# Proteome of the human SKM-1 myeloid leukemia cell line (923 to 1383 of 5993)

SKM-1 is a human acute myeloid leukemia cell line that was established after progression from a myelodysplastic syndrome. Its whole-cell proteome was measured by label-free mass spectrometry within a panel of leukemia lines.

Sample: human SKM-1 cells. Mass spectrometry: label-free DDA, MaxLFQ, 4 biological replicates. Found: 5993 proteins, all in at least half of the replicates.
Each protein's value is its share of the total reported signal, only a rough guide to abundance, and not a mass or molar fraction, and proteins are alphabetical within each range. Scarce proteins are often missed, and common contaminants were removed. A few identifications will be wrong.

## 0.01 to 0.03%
AASDHPPT
ABRACL
ACAA1
ACACA
ACAD9
ACOT7
ACSL1
ACSL4
ACTL6A
ADH5
ADRM1
AIP
AK1
AK3
AKAP17A
AKR1A1
AKR1B1
AMPD2
ANXA2/ANXA2P2
ANXA4
AP1G1
AP1M1
AP2A1
AP2A2
AP2B1
APMAP
ARF4
ARFGAP2
ARFGEF1
ARGLU1
ARHGEF1
ARL8B
ARMC6
ASCC3
ASNS
ATG7
ATL3
ATP2A2
ATP2B4
ATP5F1D
ATP5IF1
ATP5PO
ATP6V1C1
ATP6V1E1
BAG2
BAG6
BAZ1B
BOD1L1
BOP1
BRD4
BRIX1
BTF3L4
BTK
BYSL
CA2
CAB39
CALU
CAPNS1
CARS1
CBX5
CCDC88B
CD2AP
CD59
CDC73
CDK11B/CDK11A
CDV3
CEBPZ
CELF2
CEP170
CHAMP1
CHERP
CHMP4B
CIP29
CIRBP
CKAP4
CKB
CLASP2
CLIP1
CLNS1A
CLUH
CMPK1
CNOT1
CNP
COLGALT1
COMMD2
COMT
COPE
COPS3
COPS4
COX17
COX5B
COX6B1
CPOX
CPSF6
CPSF7
CPT1A
CRYZ
CSK
CSRP1
CTNNA1
CTNND1
CTSZ
CUL4A
CWC27
CYB5B
CYB5R3
CYFIP1
DAZAP1
DCPS
DCTN1
DCXR
DDX19A
DDX42
DHX30
DIAPH2
DIS3
DLAT
DNAJB1
DNAJB11
DNAJC13
DNM1L
DOCK10
DPP7
DRG1
DUSP23
DYNC1LI1
DYSF
EBNA1BP2
ECHS1
ECPAS
EDF1
EEF1E1
EIF1
EIF1AY
EIF2A
EIF5
EIF6
ELANE
ELOB
ELOC
ERLIN2
ESYT1
ESYT2
ETFB
EWSR1
EXOC4
FKBP1A
FKBP3
FLOT2
FSCN1
FTSJ3
FUBP3
FXR1
GAK
GALNT2
GAPVD1
GBF1
GCA
GEMIN5
GET3
GLRX
GNB4
GNL3
GOLGB1
GRHPR
GRN
GRSF1
GSS
GSTK1
GSTM3
GTF2F2
GTPBP4
H1-10
HAT1
HDAC1
HDGFL2
HEXB
HGH1
HK3
HM13
HMGN1
HMGN2
HPCAL1
HSD17B12
IDE
IDH3B
ILKAP
IPO9
IQGAP2
IREB2
ISG20L2
ITGB1
JPT1
KDM1A
KDM3B
KPNA1
LRRC40
LRRC47
LSM6
LSM8
LUC7L3
LYPLA2
MAD2L1
MADD
MAPK14
MBNL1
MCMBP
MIA3
MMS19
MNDA
MOB1A
MOGS
MPST
MRC2
MRTO4
MT-CO2
MTHFD1L
MTHFD2
MTX1
MYDGF
MYO18A
NAA10
NAA50
NAPRT
NAXE
NBEAL2
NCAPG
NCAPH
NCKAP1L
NDUFB10
NDUFS1
NIBAN1
NIT2
NLN
NMT1
NOB1
NOMO2/NOMO3
NOP2
NPM3
NRDC
NSFL1C
NUDT5
NUP133
NUP153
OAT
OCIAD1
OGDH
OPA1
OSTF1
OXSR1
PACSIN2
PADI4
PAPSS1
PARVG
PCMT1
PCNP
PDCD4
PDCD5
PDCD6
PDXDC1
PDXK
PECAM1
PES1
PFDN5
PFKM
PFKP
PITPNB
PKN1
PLA2G4A
PLAA
PLIN2
PLPBP
PLS3
PLXNB2
PMPCA
PMPCB
PMVK
PNPT1
POLR2A
POLR2B
POP1
POR
PPA2
PPAT
PPIP5K2
PPP2CA
PPP2R1B
PPP2R2A
PPP3CA
PPP6R3
PPT1
PRAM1
PREX1
PRKAR1A
PRMT1
PRMT5
PRPF40A
PRPF6
PSAT1
PSMA2
PSMA4
PSMB8
PSMD4
PSMD5
PSMD8
PSME2
PTPN12
PUM3
RAB11FIP1
RAB1B
RAB27A
RAB2A
RAB31
RAB3GAP1
RAB3GAP2
RAB6A
RAC1
RAD23B
RASAL3
RAVER1
RB1
RBM12
RBM25
RBM28
RBM3
RBM4
RCSD1
RIF1
RO60
ROCK1
RPA1
RPA2
RPA3
RPL36AL
RPL38
RPS10
RPS24
RPS29
RPS6KA3
RRBP1
RRM2
RTN3
RTRAF
S100P
SACM1L
SAMM50
SAP18
SARS1
SARS2
SART1
SCAMP3
SCCPDH
SCRIB
SDF2L1
SEC13
SEC16A
SEC22B
SEC23IP
SEC24C
SEC61A1
SEC63
SEPTIN11
SEPTIN6
SERPINB8
SERPINH1
SF1
SF3A2
SF3B5
SF3B6
SH3KBP1
SKIC8
SLC1A5
SLC25A13
SLC29A1
SLK
SLTM
SMARCA4
SMARCC2
SNAP23
SNRNP40
SNRPA1
SNRPB2
SNRPD1
SNRPD3
SNRPG/SNRPGP15
SNX3
SOD2
SPN
SRCAP
SRI
SRPK1
SRPRA
SRPRB
SRRM1
SRSF10
SSR1
STAT1
STAT3
STK10
STK26
STOM
STOML2
STT3A
STT3B
STXBP2
SUCLA2
SUGT1
SUMO1
SUN2
SUPT5H
SUPT6H
SWAP70
SYK
TACC3
TAF15
TBCB
TBL1XR1
TBL3
TCEA1
TECR
THOC2
THOP1
TIAL1
TIMM44
TIPRL
TMA7
TMED10
TMOD3
TOMM20
TPM4
TRMT10C
TSNAX
TUBB6
TUBB8/TUBB8B
TUBG1/TUBG2
TXNDC12
TXNL1
TXNRD1
TYMS
U2AF1
U2SURP
UBE2K
UBTF
UBXN1
UBXN7
UCHL3
UFL1
UNC45A
UQCRQ
USP10
USP24
VASP
VAT1
VPS25
VPS29
VRK1
WDR12
WDR43
XPO5
XPO7
ZC3H15